## Proteins in extracellular vesicles pelleted from mouse bronchoalveolar lavage fluid in a house dust mite asthma model

Extracellular vesicles were collected by differential ultracentrifugation from cell-free bronchoalveolar lavage fluid of control mice and of mice repeatedly exposed to house dust mite allergen, a model of Th2-driven allergic asthma. The 110,000 g pellet is enriched for small membrane vesicles such as exosomes, but it also collects protein aggregates and co-sedimenting plasma and mucus proteins. This list pools both groups.

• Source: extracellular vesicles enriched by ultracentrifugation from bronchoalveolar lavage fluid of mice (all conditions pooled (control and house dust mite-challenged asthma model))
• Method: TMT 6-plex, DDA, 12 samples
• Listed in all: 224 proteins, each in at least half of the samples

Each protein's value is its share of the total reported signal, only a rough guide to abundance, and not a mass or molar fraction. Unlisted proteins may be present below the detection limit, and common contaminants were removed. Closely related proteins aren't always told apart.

{"gene": "Clca1", "accession": "Q9D7Z6", "name": "Calcium-activated chloride channel regulator 1", "amount (ppm)": 250000, "found in": "12/12"}
{"gene": "Gsn", "accession": "P13020", "name": "Gelsolin", "amount (ppm)": 34000, "found in": "12/12"}
{"gene": "Actb/Acta1/Actc1/…", "accession": "P60710", "name": "Actin, cytoplasmic 1", "amount (ppm)": 24000, "found in": "12/12"}
{"gene": "C3", "accession": "P01027", "name": "Complement C3", "amount (ppm)": 24000, "found in": "12/12"}
{"gene": "Sftpa1", "accession": "P35242", "name": "Pulmonary surfactant-associated protein A", "amount (ppm)": 23000, "found in": "12/12"}
{"gene": "Fn1", "accession": "P11276", "name": "Fibronectin", "amount (ppm)": 20000, "found in": "12/12"}
{"gene": "C5", "accession": "P06684", "name": "Complement C5", "amount (ppm)": 17000, "found in": "12/12"}
{"gene": "Ighm", "accession": "P01872", "name": "Immunoglobulin heavy constant mu", "amount (ppm)": 13000, "found in": "12/12"}
{"gene": "Aldh1a1", "accession": "P24549", "name": "Aldehyde dehydrogenase 1A1", "amount (ppm)": 13000, "found in": "12/12"}
{"gene": "Cbr2", "accession": "P08074", "name": "Carbonyl reductase [NADPH] 2", "amount (ppm)": 10000, "found in": "12/12"}
{"gene": "Igkc", "accession": "P01837", "name": "Immunoglobulin kappa constant", "amount (ppm)": 9900, "found in": "12/12"}
{"gene": "Gapdh", "accession": "P16858", "name": "Glyceraldehyde-3-phosphate dehydrogenase", "amount (ppm)": 8800, "found in": "12/12"}
{"gene": "Eef1a1/Eef1a2", "accession": "P10126", "name": "Elongation factor 1-alpha 1", "amount (ppm)": 5900, "found in": "12/12"}
{"gene": "Fcgbp", "accession": "E9Q9C6", "name": "Mucin-2", "amount (ppm)": 4900, "found in": "12/12"}
{"gene": "Msn", "accession": "P26041", "name": "Moesin", "amount (ppm)": 4700, "found in": "12/12"}
{"gene": "Sec14l3", "accession": "Q5SQ27", "name": "SEC14-like 3 (S. cerevisiae)", "amount (ppm)": 4700, "found in": "12/12"}
{"gene": "Hsp90ab1", "accession": "P11499", "name": "Heat shock protein HSP 90-beta", "amount (ppm)": 4400, "found in": "12/12"}
{"gene": "Sftpb", "accession": "P50405", "name": "Pulmonary surfactant-associated protein B", "amount (ppm)": 4000, "found in": "12/12"}
{"gene": "Apoa4", "accession": "P06728", "name": "Apolipoprotein A-IV", "amount (ppm)": 3800, "found in": "12/12"}
{"gene": "Ldha", "accession": "P06151", "name": "L-lactate dehydrogenase A chain", "amount (ppm)": 3700, "found in": "12/12"}
{"gene": "Cd9", "accession": "P40240", "name": "CD9 antigen", "amount (ppm)": 3700, "found in": "12/12"}
{"gene": "Prdx6", "accession": "O08709", "name": "Peroxiredoxin-6", "amount (ppm)": 3200, "found in": "12/12"}
{"gene": "Muc5b", "accession": "E9Q5I3", "name": "Mucin-2", "amount (ppm)": 3100, "found in": "12/12"}
{"gene": "Hba", "accession": "P01942", "name": "Hemoglobin subunit alpha", "amount (ppm)": 3000, "found in": "12/12"}
{"gene": "Serpinc1", "accession": "P32261", "name": "Antithrombin-III", "amount (ppm)": 2800, "found in": "12/12"}
{"gene": "Tgm2", "accession": "P21981", "name": "Protein-glutamine gamma-glutamyltransferase 2", "amount (ppm)": 2800, "found in": "12/12"}
{"gene": "Muc1", "accession": "Q02496", "name": "Mucin-1", "amount (ppm)": 2700, "found in": "12/12"}
{"gene": "Tkt", "accession": "P40142", "name": "Transketolase", "amount (ppm)": 2600, "found in": "12/12"}
{"gene": "Myh9", "accession": "Q8VDD5", "name": "Myosin-9", "amount (ppm)": 2300, "found in": "12/12"}
{"gene": "Mfge8", "accession": "P21956", "name": "Lactadherin", "amount (ppm)": 2000, "found in": "12/12"}
{"gene": "Gprc5a", "accession": "Q8BHL4", "name": "Retinoic acid-induced protein 3", "amount (ppm)": 1900, "found in": "12/12"}
{"gene": "Prdx1", "accession": "P35700", "name": "Peroxiredoxin-1", "amount (ppm)": 1700, "found in": "12/12"}
{"gene": "Pigr", "accession": "O70570", "name": "Polymeric immunoglobulin receptor", "amount (ppm)": 1700, "found in": "12/12"}
{"gene": "Gpx3", "accession": "P46412", "name": "Glutathione peroxidase 3", "amount (ppm)": 1600, "found in": "12/12"}
{"gene": "Tuba1b/Tuba1a/Tuba1c/…", "accession": "P05213", "name": "Tubulin alpha-1B chain", "amount (ppm)": 1600, "found in": "12/12"}
{"gene": "Bpifb1", "accession": "Q61114", "name": "BPI fold-containing family B member 1", "amount (ppm)": 1600, "found in": "12/12"}
{"gene": "Ighv1-62-2", "accession": "A0A075B680", "name": "Ig heavy chain V region VH558 A1/A4", "amount (ppm)": 1500, "found in": "12/12"}
{"gene": "Myh14", "accession": "Q6URW6", "name": "Myosin-14", "amount (ppm)": 1400, "found in": "12/12"}
{"gene": "Ighv1-31", "accession": "P06330", "name": "Ig heavy chain V region AC38 205.12", "amount (ppm)": 1400, "found in": "12/12"}
{"gene": "Hsp90aa1", "accession": "P07901", "name": "Heat shock protein HSP 90-alpha", "amount (ppm)": 1400, "found in": "12/12"}
{"gene": "Pygl", "accession": "Q9ET01", "name": "Glycogen phosphorylase, liver form", "amount (ppm)": 1300, "found in": "12/12"}
{"gene": "Por", "accession": "P37040", "name": "NADPH--cytochrome P450 reductase", "amount (ppm)": 1300, "found in": "12/12"}
{"gene": "Ppia", "accession": "P17742", "name": "Peptidyl-prolyl cis-trans isomerase A", "amount (ppm)": 1300, "found in": "12/12"}
{"gene": "Idh1", "accession": "O88844", "name": "Isocitrate dehydrogenase [NADP] cytoplasmic", "amount (ppm)": 1300, "found in": "12/12"}
{"gene": "H3c1/H3c2/H3-3a/…", "accession": "P68433", "name": "Histone H3.1", "amount (ppm)": 1200, "found in": "12/12"}
{"gene": "Cd36", "accession": "Q08857", "name": "Platelet glycoprotein 4", "amount (ppm)": 1200, "found in": "12/12"}
{"gene": "Lpl", "accession": "P11152", "name": "Lipoprotein lipase", "amount (ppm)": 1200, "found in": "12/12"}
{"gene": "S100a6", "accession": "P14069", "name": "Protein S100-A6", "amount (ppm)": 1200, "found in": "12/12"}
{"gene": "Clu", "accession": "Q06890", "name": "Clusterin", "amount (ppm)": 1200, "found in": "12/12"}
{"gene": "Ywhaz", "accession": "P63101", "name": "14-3-3 protein zeta/delta", "amount (ppm)": 1100, "found in": "12/12"}
{"gene": "Itih4", "accession": "A6X935", "name": "Inter alpha-trypsin inhibitor, heavy chain 4", "amount (ppm)": 1100, "found in": "12/12"}
{"gene": "Gpi", "accession": "P06745", "name": "Glucose-6-phosphate isomerase", "amount (ppm)": 1000, "found in": "12/12"}
{"gene": "Eef2", "accession": "P58252", "name": "Elongation factor 2", "amount (ppm)": 990, "found in": "12/12"}
{"gene": "Fasn", "accession": "P19096", "name": "Fatty acid synthase", "amount (ppm)": 980, "found in": "12/12"}
{"gene": "Pltp", "accession": "P55065", "name": "Phospholipid transfer protein", "amount (ppm)": 920, "found in": "12/12"}
{"gene": "Rac1/Rac2/Rac3", "accession": "P63001", "name": "Ras-related C3 botulinum toxin substrate 1", "amount (ppm)": 910, "found in": "12/12"}
{"gene": "S100a11", "accession": "P50543", "name": "Protein S100-A11", "amount (ppm)": 900, "found in": "12/12"}
{"gene": "Lcp1", "accession": "Q61233", "name": "Plastin-2", "amount (ppm)": 880, "found in": "12/12"}
{"gene": "Cyp2f2", "accession": "P33267", "name": "Cytochrome P450 2F2", "amount (ppm)": 850, "found in": "12/12"}
{"gene": "Napsa", "accession": "O09043", "name": "Napsin-A", "amount (ppm)": 840, "found in": "12/12"}
{"gene": "Cltc", "accession": "Q68FD5", "name": "Clathrin heavy chain 1", "amount (ppm)": 830, "found in": "12/12"}
{"gene": "Tubb4b/Tubb2b/Tubb2a/…", "accession": "P68372", "name": "Tubulin beta-4B chain", "amount (ppm)": 820, "found in": "12/12"}
{"gene": "Pkm", "accession": "P52480", "name": "Pyruvate kinase PKM", "amount (ppm)": 820, "found in": "12/12"}
{"gene": "Ahnak", "accession": "E9Q616", "name": "AHNAK nucleoprotein", "amount (ppm)": 800, "found in": "12/12"}
{"gene": "Itln1b", "accession": "Q80ZA0", "name": "Intelectin-1b", "amount (ppm)": 800, "found in": "12/12"}
{"gene": "F2", "accession": "P19221", "name": "Prothrombin", "amount (ppm)": 780, "found in": "12/12"}
{"gene": "Dsp", "accession": "E9Q557", "name": "Desmoplakin", "amount (ppm)": 780, "found in": "12/12"}
{"gene": "Dpysl2", "accession": "O08553", "name": "Dihydropyrimidinase-related protein 2", "amount (ppm)": 760, "found in": "12/12"}
{"gene": "Slc25a5", "accession": "P51881", "name": "ADP/ATP translocase 2", "amount (ppm)": 720, "found in": "12/12"}
{"gene": "Inmt", "accession": "P40936", "name": "Indolethylamine N-methyltransferase", "amount (ppm)": 710, "found in": "12/12"}
{"gene": "Cfb", "accession": "P04186", "name": "Complement factor B", "amount (ppm)": 700, "found in": "12/12"}
{"gene": "Ezr", "accession": "P26040", "name": "Ezrin", "amount (ppm)": 690, "found in": "12/12"}
{"gene": "Muc5ac", "accession": "E9QAQ8", "name": "Mucin-2", "amount (ppm)": 690, "found in": "12/12"}
{"gene": "Fth1", "accession": "P09528", "name": "Ferritin heavy chain", "amount (ppm)": 660, "found in": "12/12"}
{"gene": "Serpinf2", "accession": "Q61247", "name": "Alpha-2-antiplasmin", "amount (ppm)": 630, "found in": "12/12"}
{"gene": "Tpi1", "accession": "P17751", "name": "Triosephosphate isomerase", "amount (ppm)": 620, "found in": "12/12"}
{"gene": "Vcp", "accession": "Q01853", "name": "Transitional endoplasmic reticulum ATPase", "amount (ppm)": 540, "found in": "12/12"}
{"gene": "H2bc7/H2bc3/Hist1h2bp/…", "accession": "P10853", "name": "Histone H2B type 1-F/J/L", "amount (ppm)": 530, "found in": "12/12"}
{"gene": "Pdcd6ip", "accession": "Q9WU78", "name": "Programmed cell death 6-interacting protein", "amount (ppm)": 530, "found in": "12/12"}
{"gene": "Fgg", "accession": "Q8VCM7", "name": "Fibrinogen gamma chain", "amount (ppm)": 520, "found in": "12/12"}
{"gene": "Pzp/A2m", "accession": "Q61838", "name": "Pregnancy zone protein", "amount (ppm)": 520, "found in": "12/12"}
{"gene": "P01878", "accession": "P01878", "name": "Ig alpha chain C region", "amount (ppm)": 510, "found in": "12/12"}
{"gene": "Ldhb", "accession": "P16125", "name": "L-lactate dehydrogenase B chain", "amount (ppm)": 500, "found in": "12/12"}
{"gene": "Hspa8/Hspa2", "accession": "P63017", "name": "Heat shock cognate 71 kDa protein", "amount (ppm)": 490, "found in": "12/12"}
{"gene": "Aldoa", "accession": "P05064", "name": "Fructose-bisphosphate aldolase A", "amount (ppm)": 470, "found in": "12/12"}
{"gene": "Rhoa/Rhoc", "accession": "Q9QUI0", "name": "Transforming protein RhoA", "amount (ppm)": 450, "found in": "12/12"}
{"gene": "Anxa1", "accession": "P10107", "name": "Annexin A1", "amount (ppm)": 450, "found in": "12/12"}
{"gene": "Rps4x", "accession": "P62702", "name": "Small ribosomal subunit protein eS4", "amount (ppm)": 440, "found in": "12/12"}
{"gene": "Scgb3a1", "accession": "Q920D7", "name": "Secretoglobin family 3A member 1", "amount (ppm)": 430, "found in": "12/12"}
{"gene": "Ubc/Ubb/Rps27a/…", "accession": "P0CG50", "name": "Polyubiquitin-C", "amount (ppm)": 410, "found in": "12/12"}
{"gene": "Fgb", "accession": "Q8K0E8", "name": "Fibrinogen beta chain", "amount (ppm)": 410, "found in": "12/12"}
{"gene": "Iqgap1", "accession": "Q9JKF1", "name": "Ras GTPase-activating-like protein IQGAP1", "amount (ppm)": 400, "found in": "12/12"}
{"gene": "Mdh1", "accession": "P14152", "name": "Malate dehydrogenase, cytoplasmic", "amount (ppm)": 380, "found in": "12/12"}
{"gene": "Arpc1b", "accession": "Q9WV32", "name": "Actin-related protein 2/3 complex subunit 1B", "amount (ppm)": 380, "found in": "12/12"}
{"gene": "Hsp90b1", "accession": "P08113", "name": "Endoplasmin", "amount (ppm)": 380, "found in": "12/12"}
{"gene": "Tmt1a", "accession": "Q8C6B0", "name": "Methyltransferase like 7A1", "amount (ppm)": 370, "found in": "12/12"}
{"gene": "Pgd", "accession": "Q9DCD0", "name": "6-phosphogluconate dehydrogenase, decarboxylating", "amount (ppm)": 360, "found in": "12/12"}
{"gene": "Hbb-b1", "accession": "P02088", "name": "Hemoglobin subunit beta-1", "amount (ppm)": 360, "found in": "12/12"}
{"gene": "Eno1", "accession": "P17182", "name": "Alpha-enolase", "amount (ppm)": 350, "found in": "12/12"}
{"gene": "Cap1", "accession": "P40124", "name": "Adenylyl cyclase-associated protein 1", "amount (ppm)": 330, "found in": "12/12"}
{"gene": "Atp1a1", "accession": "Q8VDN2", "name": "Sodium/potassium-transporting ATPase subunit alpha-1", "amount (ppm)": 330, "found in": "12/12"}
{"gene": "Icam1", "accession": "P13597", "name": "Intercellular adhesion molecule 1", "amount (ppm)": 320, "found in": "12/12"}
{"gene": "Pygb", "accession": "Q8CI94", "name": "Glycogen phosphorylase, brain form", "amount (ppm)": 310, "found in": "12/12"}
{"gene": "Prom1", "accession": "O54990", "name": "Prominin-1", "amount (ppm)": 310, "found in": "12/12"}
{"gene": "Actn1", "accession": "Q7TPR4", "name": "Alpha-actinin-1", "amount (ppm)": 310, "found in": "12/12"}
{"gene": "Apoe", "accession": "P08226", "name": "Apolipoprotein E", "amount (ppm)": 290, "found in": "12/12"}
{"gene": "Vtn", "accession": "P29788", "name": "Vitronectin", "amount (ppm)": 290, "found in": "12/12"}
{"gene": "Apoa1", "accession": "Q00623", "name": "Apolipoprotein A-I", "amount (ppm)": 290, "found in": "12/12"}
{"gene": "Rps2", "accession": "P25444", "name": "Small ribosomal subunit protein uS5", "amount (ppm)": 280, "found in": "12/12"}
{"gene": "Slc39a4", "accession": "Q78IQ7", "name": "Zinc transporter ZIP4", "amount (ppm)": 280, "found in": "12/12"}
{"gene": "Itih2", "accession": "Q61703", "name": "Inter-alpha-trypsin inhibitor heavy chain H2", "amount (ppm)": 280, "found in": "12/12"}
{"gene": "Rab1a/Rab1b", "accession": "P62821", "name": "Ras-related protein Rab-1A", "amount (ppm)": 280, "found in": "12/12"}
{"gene": "Gnai2/Gnai1/Gnai3", "accession": "P08752", "name": "Guanine nucleotide-binding protein G(i) subunit alpha-2", "amount (ppm)": 270, "found in": "12/12"}
{"gene": "Ran/Rasl2-9", "accession": "P62827", "name": "GTP-binding nuclear protein Ran", "amount (ppm)": 270, "found in": "12/12"}
{"gene": "Cav1/Cav3", "accession": "P49817", "name": "Caveolin-1", "amount (ppm)": 270, "found in": "12/12"}
{"gene": "Prdx2", "accession": "Q61171", "name": "Peroxiredoxin-2", "amount (ppm)": 260, "found in": "12/12"}
{"gene": "Actr3", "accession": "Q99JY9", "name": "Actin-related protein 3", "amount (ppm)": 260, "found in": "12/12"}
{"gene": "Lap3", "accession": "Q9CPY7", "name": "Cytosol aminopeptidase", "amount (ppm)": 260, "found in": "12/12"}
{"gene": "Gsta4", "accession": "P24472", "name": "Glutathione S-transferase A4", "amount (ppm)": 260, "found in": "6/12"}
{"gene": "C6", "accession": "E9Q6D8", "name": "Complement component C6", "amount (ppm)": 260, "found in": "12/12"}
{"gene": "Enpep", "accession": "P16406", "name": "Glutamyl aminopeptidase", "amount (ppm)": 250, "found in": "12/12"}
{"gene": "Rap1b/Rap1a", "accession": "Q99JI6", "name": "Ras-related protein Rap-1b", "amount (ppm)": 240, "found in": "12/12"}
{"gene": "Selenop", "accession": "P70274", "name": "Selenoprotein P", "amount (ppm)": 240, "found in": "12/12"}
{"gene": "Rps3a", "accession": "P97351", "name": "Small ribosomal subunit protein eS1", "amount (ppm)": 230, "found in": "12/12"}
{"gene": "Fga", "accession": "E9PV24", "name": "Fibrinogen alpha chain", "amount (ppm)": 220, "found in": "12/12"}
{"gene": "Anxa2", "accession": "P07356", "name": "Annexin A2", "amount (ppm)": 220, "found in": "12/12"}
{"gene": "Ywhag", "accession": "P61982", "name": "14-3-3 protein gamma", "amount (ppm)": 210, "found in": "12/12"}
{"gene": "Akr1a1", "accession": "Q9JII6", "name": "Aldo-keto reductase family 1 member A1", "amount (ppm)": 210, "found in": "12/12"}
{"gene": "P01728", "accession": "P01728", "name": "Immunoglobulin lambda variable 2", "amount (ppm)": 200, "found in": "12/12"}
{"gene": "Clic1", "accession": "Q9Z1Q5", "name": "Chloride intracellular channel protein 1", "amount (ppm)": 200, "found in": "12/12"}
{"gene": "Rpl15", "accession": "Q9CZM2", "name": "Large ribosomal subunit protein eL15", "amount (ppm)": 200, "found in": "12/12"}
{"gene": "Atp5f1a", "accession": "Q03265", "name": "ATP synthase F(1) complex subunit alpha, mitochondrial", "amount (ppm)": 190, "found in": "12/12"}
{"gene": "Txn", "accession": "P10639", "name": "Thioredoxin", "amount (ppm)": 180, "found in": "12/12"}
{"gene": "Atp6v1b2", "accession": "P62814", "name": "V-type proton ATPase subunit B, brain isoform", "amount (ppm)": 180, "found in": "12/12"}
{"gene": "Epx", "accession": "P49290", "name": "Eosinophil peroxidase", "amount (ppm)": 180, "found in": "12/12"}
{"gene": "Apcs", "accession": "P12246", "name": "Serum amyloid P-component", "amount (ppm)": 180, "found in": "12/12"}
{"gene": "Atp6v1a", "accession": "P50516", "name": "V-type proton ATPase catalytic subunit A", "amount (ppm)": 180, "found in": "12/12"}
{"gene": "Hist2h2aa1/H2aj/H2ac20/…", "accession": "Q6GSS7", "name": "Histone H2A type 2-A", "amount (ppm)": 170, "found in": "12/12"}
{"gene": "Itgb2", "accession": "P11835", "name": "Integrin beta-2", "amount (ppm)": 170, "found in": "12/12"}
{"gene": "Nans", "accession": "Q99J77", "name": "N-acetylneuraminate-9-phosphate synthase", "amount (ppm)": 170, "found in": "6/12"}
{"gene": "Uba1", "accession": "Q02053", "name": "Ubiquitin-like modifier-activating enzyme 1", "amount (ppm)": 170, "found in": "12/12"}
{"gene": "Pla2g7", "accession": "Q60963", "name": "Platelet-activating factor acetylhydrolase", "amount (ppm)": 170, "found in": "12/12"}
{"gene": "Cbr1/Cbr3", "accession": "P48758", "name": "Carbonyl reductase [NADPH] 1", "amount (ppm)": 170, "found in": "12/12"}
{"gene": "Mug1", "accession": "P28665", "name": "Murinoglobulin-1", "amount (ppm)": 160, "found in": "12/12"}
{"gene": "Muc4", "accession": "Q8JZM8", "name": "Mucin-4", "amount (ppm)": 160, "found in": "12/12"}
{"gene": "Anpep", "accession": "P97449", "name": "Aminopeptidase N", "amount (ppm)": 160, "found in": "12/12"}
{"gene": "Ftl1", "accession": "P29391", "name": "Ferritin light chain 1", "amount (ppm)": 160, "found in": "12/12"}
{"gene": "H4c1", "accession": "P62806", "name": "Histone H4", "amount (ppm)": 150, "found in": "12/12"}
{"gene": "Cxcl15", "accession": "Q9WVL7", "name": "C-X-C motif chemokine 15", "amount (ppm)": 150, "found in": "12/12"}
{"gene": "Psma4", "accession": "Q9R1P0", "name": "Proteasome subunit alpha type-4", "amount (ppm)": 150, "found in": "12/12"}
{"gene": "Capg", "accession": "P24452", "name": "Macrophage-capping protein", "amount (ppm)": 150, "found in": "12/12"}
{"gene": "Vcl", "accession": "Q64727", "name": "Vinculin", "amount (ppm)": 140, "found in": "12/12"}
{"gene": "Pls3", "accession": "Q99K51", "name": "Plastin-3", "amount (ppm)": 120, "found in": "12/12"}
{"gene": "Rnpep", "accession": "Q8VCT3", "name": "Aminopeptidase B", "amount (ppm)": 120, "found in": "12/12"}
{"gene": "Myl6", "accession": "Q60605", "name": "Myosin light polypeptide 6", "amount (ppm)": 120, "found in": "12/12"}
{"gene": "Adh7", "accession": "Q64437", "name": "All-trans-retinol dehydrogenase [NAD(+)] ADH7", "amount (ppm)": 120, "found in": "12/12"}
{"gene": "Aldh2", "accession": "P47738", "name": "Aldehyde dehydrogenase, mitochondrial", "amount (ppm)": 120, "found in": "12/12"}
{"gene": "Rack1", "accession": "P68040", "name": "Small ribosomal subunit protein RACK1", "amount (ppm)": 110, "found in": "12/12"}
{"gene": "Hspd1", "accession": "P63038", "name": "60 kDa heat shock protein, mitochondrial", "amount (ppm)": 110, "found in": "12/12"}
{"gene": "H2-Ab1", "accession": "P01921", "name": "H-2 class II histocompatibility antigen, A-D beta chain", "amount (ppm)": 110, "found in": "12/12"}
{"gene": "Psma3", "accession": "O70435", "name": "Proteasome subunit alpha type-3", "amount (ppm)": 100, "found in": "12/12"}
{"gene": "Actr2", "accession": "P61161", "name": "Actin-related protein 2", "amount (ppm)": 98, "found in": "12/12"}
{"gene": "Ruvbl2", "accession": "Q9WTM5", "name": "RuvB-like 2", "amount (ppm)": 98, "found in": "12/12"}
{"gene": "Rnh1", "accession": "Q91VI7", "name": "Ribonuclease inhibitor", "amount (ppm)": 86, "found in": "12/12"}
{"gene": "Igkv1-117", "accession": "P01631", "name": "Ig kappa chain V-II region 26-10", "amount (ppm)": 85, "found in": "12/12"}
{"gene": "Myof", "accession": "Q69ZN7", "name": "Myoferlin", "amount (ppm)": 84, "found in": "12/12"}
{"gene": "Tspan8", "accession": "Q8R3G9", "name": "Tetraspanin-8", "amount (ppm)": 80, "found in": "12/12"}
{"gene": "Jup", "accession": "Q02257", "name": "Junction plakoglobin", "amount (ppm)": 78, "found in": "12/12"}
{"gene": "Mmp12", "accession": "P34960", "name": "Macrophage metalloelastase", "amount (ppm)": 77, "found in": "12/12"}
{"gene": "Myo1c", "accession": "Q9WTI7", "name": "Unconventional myosin-Ic", "amount (ppm)": 76, "found in": "12/12"}
{"gene": "Rpn1", "accession": "Q91YQ5", "name": "Dolichyl-diphosphooligosaccharide--protein glycosyltransferase subunit 1", "amount (ppm)": 75, "found in": "12/12"}
{"gene": "Aldh3b3/Aldh3b1/Aldh3b2", "accession": "J3QMK6", "name": "Aldehyde dehydrogenase family 3 member B3", "amount (ppm)": 73, "found in": "12/12"}
{"gene": "Jchain", "accession": "P01592", "name": "Immunoglobulin J chain", "amount (ppm)": 72, "found in": "12/12"}
{"gene": "Ap2m1", "accession": "P84091", "name": "AP-2 complex subunit mu", "amount (ppm)": 71, "found in": "12/12"}
{"gene": "Tagln2", "accession": "Q9WVA4", "name": "Transgelin-2", "amount (ppm)": 66, "found in": "12/12"}
{"gene": "Sptbn1", "accession": "Q62261", "name": "Spectrin beta chain, non-erythrocytic 1", "amount (ppm)": 66, "found in": "12/12"}
{"gene": "Ces1d", "accession": "Q8VCT4", "name": "Carboxylesterase 1D", "amount (ppm)": 62, "found in": "6/12"}
{"gene": "Psma1", "accession": "Q9R1P4", "name": "Proteasome subunit alpha type-1", "amount (ppm)": 62, "found in": "12/12"}
{"gene": "Coro1a", "accession": "O89053", "name": "Coronin-1A", "amount (ppm)": 60, "found in": "12/12"}
{"gene": "Eml2", "accession": "Q7TNG5", "name": "Echinoderm microtubule-associated protein-like 2", "amount (ppm)": 57, "found in": "12/12"}
{"gene": "Lamp1", "accession": "P11438", "name": "Lysosome-associated membrane glycoprotein 1", "amount (ppm)": 56, "found in": "6/12"}
{"gene": "Slc26a4", "accession": "Q9R155", "name": "Pendrin", "amount (ppm)": 56, "found in": "12/12"}
{"gene": "Ptpn6", "accession": "P29351", "name": "Tyrosine-protein phosphatase non-receptor type 6", "amount (ppm)": 55, "found in": "9/12"}
{"gene": "Cfh", "accession": "P06909", "name": "Complement factor H", "amount (ppm)": 54, "found in": "12/12"}
{"gene": "Dpp4", "accession": "P28843", "name": "Dipeptidyl peptidase 4", "amount (ppm)": 54, "found in": "12/12"}
{"gene": "Eps8l2", "accession": "Q99K30", "name": "Epidermal growth factor receptor kinase substrate 8-like protein 2", "amount (ppm)": 51, "found in": "12/12"}
{"gene": "Gsr", "accession": "P47791", "name": "Glutathione reductase, mitochondrial", "amount (ppm)": 51, "found in": "12/12"}
{"gene": "Lgals3", "accession": "P16110", "name": "Galectin-3", "amount (ppm)": 50, "found in": "6/12"}
{"gene": "Tln1", "accession": "P26039", "name": "Talin-1", "amount (ppm)": 50, "found in": "12/12"}
{"gene": "Ckm", "accession": "P07310", "name": "Creatine kinase M-type", "amount (ppm)": 49, "found in": "12/12"}
{"gene": "Flna/Flnb", "accession": "Q8BTM8", "name": "Filamin-A", "amount (ppm)": 47, "found in": "12/12"}
{"gene": "Lta4h", "accession": "P24527", "name": "Leukotriene A-4 hydrolase", "amount (ppm)": 42, "found in": "10/12"}
{"gene": "Nt5e", "accession": "Q61503", "name": "5'-nucleotidase", "amount (ppm)": 40, "found in": "12/12"}
{"gene": "Tppp3", "accession": "Q9CRB6", "name": "Tubulin polymerization-promoting protein family member 3", "amount (ppm)": 39, "found in": "11/12"}
{"gene": "Sdcbp", "accession": "O08992", "name": "Syntenin-1", "amount (ppm)": 38, "found in": "6/12"}
{"gene": "Vdac1", "accession": "Q60932", "name": "Non-selective voltage-gated ion channel VDAC1", "amount (ppm)": 36, "found in": "12/12"}
{"gene": "Psap", "accession": "Q61207", "name": "Prosaposin", "amount (ppm)": 35, "found in": "12/12"}
{"gene": "Copa", "accession": "Q8CIE6", "name": "Coatomer subunit alpha", "amount (ppm)": 33, "found in": "12/12"}
{"gene": "Lgals3bp", "accession": "Q07797", "name": "Galectin-3-binding protein", "amount (ppm)": 33, "found in": "6/12"}
{"gene": "Lipf", "accession": "Q9CPP7", "name": "Gastric triacylglycerol lipase", "amount (ppm)": 32, "found in": "6/12"}
{"gene": "P4hb", "accession": "P09103", "name": "Protein disulfide-isomerase", "amount (ppm)": 31, "found in": "12/12"}
{"gene": "Pgk1/Pgk2", "accession": "P09411", "name": "Phosphoglycerate kinase 1", "amount (ppm)": 30, "found in": "12/12"}
{"gene": "Rpl34", "accession": "Q9D1R9", "name": "Large ribosomal subunit protein eL34", "amount (ppm)": 29, "found in": "12/12"}
{"gene": "Rab5c", "accession": "P35278", "name": "Ras-related protein Rab-5C", "amount (ppm)": 27, "found in": "12/12"}
{"gene": "Anxa6", "accession": "P14824", "name": "Annexin A6", "amount (ppm)": 23, "found in": "12/12"}
{"gene": "Cd177", "accession": "Q8R2S8", "name": "CD177 antigen", "amount (ppm)": 22, "found in": "10/12"}
{"gene": "Pfkl/Pfkm", "accession": "P12382", "name": "ATP-dependent 6-phosphofructokinase, liver type", "amount (ppm)": 20, "found in": "6/12"}
{"gene": "Reep6", "accession": "Q9JM62", "name": "Receptor expression-enhancing protein 6", "amount (ppm)": 18, "found in": "12/12"}
{"gene": "Cct8", "accession": "P42932", "name": "T-complex protein 1 subunit theta", "amount (ppm)": 18, "found in": "6/12"}
{"gene": "Cct2", "accession": "P80314", "name": "T-complex protein 1 subunit beta", "amount (ppm)": 18, "found in": "6/12"}
{"gene": "Kif5b", "accession": "Q61768", "name": "Kinesin-1 heavy chain", "amount (ppm)": 17, "found in": "12/12"}
{"gene": "Itih3", "accession": "Q61704", "name": "Inter-alpha-trypsin inhibitor heavy chain H3", "amount (ppm)": 16, "found in": "12/12"}
{"gene": "Bpifa1", "accession": "P97361", "name": "BPI fold-containing family A member 1", "amount (ppm)": 15, "found in": "12/12"}
{"gene": "Serpinb1a/Serpinb1c/Serpinb1b", "accession": "Q9D154", "name": "Leukocyte elastase inhibitor A", "amount (ppm)": 15, "found in": "6/12"}
{"gene": "Igkv8-27", "accession": "A0A075B5N4", "name": "Immunoglobulin kappa chain variable 8-27", "amount (ppm)": 13, "found in": "6/12"}
{"gene": "Rpsa", "accession": "P14206", "name": "Small ribosomal subunit protein uS2", "amount (ppm)": 12, "found in": "6/12"}
{"gene": "Nherf1", "accession": "P70441", "name": "Na(+)/H(+) exchange regulatory cofactor NHE-RF1", "amount (ppm)": 12, "found in": "12/12"}
{"gene": "Anxa7", "accession": "Q07076", "name": "Annexin A7", "amount (ppm)": 11, "found in": "6/12"}
{"gene": "Cndp2", "accession": "Q9D1A2", "name": "Cytosolic non-specific dipeptidase", "amount (ppm)": 11, "found in": "6/12"}
{"gene": "Pdia3", "accession": "P27773", "name": "Protein disulfide-isomerase A3", "amount (ppm)": 7.8, "found in": "6/12"}
{"gene": "Arpc4", "accession": "P59999", "name": "Actin-related protein 2/3 complex subunit 4", "amount (ppm)": 7.1, "found in": "7/12"}
{"gene": "Tcp1", "accession": "P11983", "name": "T-complex protein 1 subunit alpha", "amount (ppm)": 4.7, "found in": "9/12"}
{"gene": "Flii", "accession": "Q9JJ28", "name": "Protein flightless-1 homolog", "amount (ppm)": 3.2, "found in": "6/12"}
{"gene": "A2ml1", "accession": "Q3UU35", "name": "Alpha-2-macroglobulin-like protein 1", "amount (ppm)": 3.1, "found in": "9/12"}

CLCA1, a goblet-cell secretory protein strongly induced by allergen, dominates the list, and the gel-forming mucin Muc5b is also present. Vesicle markers such as CD9, lactadherin (Mfge8) and PDCD6IP (Alix) sit alongside cytoskeletal and glycolytic proteins including actin, moesin, GAPDH and lactate dehydrogenase. Complement components, immunoglobulins and fibronectin show that the ultracentrifuge pellet is not a pure vesicle preparation.